Cullin associated and neddylation dissociated 1 (CAND1), Ovis aries [W5NVQ4]

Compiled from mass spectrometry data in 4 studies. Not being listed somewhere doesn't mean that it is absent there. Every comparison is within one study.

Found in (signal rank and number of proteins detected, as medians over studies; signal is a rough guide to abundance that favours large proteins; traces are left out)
sperm — #110 of 580 (1 study)
liver — #640 of 4100 (2 studies, 640 to 660)
lymphatic muscle cells — #290 of 770 (1 study)